## Mus musculus T-cell surface glycoprotein CD4 (Cd4)

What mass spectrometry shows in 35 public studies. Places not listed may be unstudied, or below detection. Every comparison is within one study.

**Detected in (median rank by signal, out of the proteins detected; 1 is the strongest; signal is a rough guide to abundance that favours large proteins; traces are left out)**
- T cells — rank 720 of 5100 (2 studies, 310 to 1100)
- naive CD4+ T cells — rank 750 of 3500 (4 studies, 550 to 780)
- CD4+ T cells — rank 1000 of 6100 (9 studies, middle half 850 to 1100)
- T-cell blasts — rank 840 of 4100 (1 study)
- Th17 cells — rank 910 of 4600 (2 studies, 730 to 1100)
- lymph node T cells — rank 1200 of 7000 (1 study)
- Th2 cells — rank 1200 of 7200 (2 studies, 950 to 1500)
- induced regulatory T cells — rank 890 of 3800 (1 study)
- activated CD4+ T cells — rank 1100 of 4600 (2 studies, 1000 to 1300)
- thymus — rank 1500 of 7800 (3 studies, 1200 to 1500)
- splenic CD4+ T cells — rank 980 of 1700 (1 study)
- spleen — rank 3800 of 7100 (6 studies, 2300 to 6000)

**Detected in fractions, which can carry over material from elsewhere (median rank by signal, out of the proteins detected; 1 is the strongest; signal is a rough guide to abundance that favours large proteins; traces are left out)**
- T-cell blasts, T-cell immunological synaptosomes — rank 65 of 3300 (1 study)
- T-cell blasts, exosomes — rank 80 of 3100 (1 study)
- induced regulatory T cells, cell surface — rank 100 of 2400 (1 study)
- T cells, extracellular vesicles — rank 180 of 620 (1 study)

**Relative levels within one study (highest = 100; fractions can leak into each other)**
- thymus 100, spleen 27

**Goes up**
- 4 weeks vs 1 week of age [spleen of C57BL/6J mice]: 4-fold (n=10)

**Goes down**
- CD3/CD28 activation for 48 h vs non-stimulated, empty vector [primary CD4+ T cells from mice transduced with an empty vector]: 1.7-fold (n=4)
- Ctu1 knockout vs control, both with 50 nM rapamycin [mouse EPP2 pancreatic cancer cells with doxycycline-induced Cas9]: 1.9-fold (n=5)
- high-fat diet-induced obesity vs chow-fed control [inguinal white adipose tissue of adult male C57BL/6J mice]: 1.6-fold (n=5)

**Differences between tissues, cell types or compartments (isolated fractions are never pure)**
- pDC vs cDC1 [Mus musculus]: quantified only in pDC (n=4)
- TIS vs parental cell lysate [Mus musculus T-cell blasts]: 38-fold higher (n=3)
- exosomes vs parental cell lysate [Mus musculus T-cell blasts]: 41-fold higher (n=3)
- CD8+ vs CD4+ T-cell blast lysate [Mus musculus T-cell blasts]: 22-fold lower (n=3)
- thymus vs spleen [Mus musculus]: 3.2-fold higher (n=3)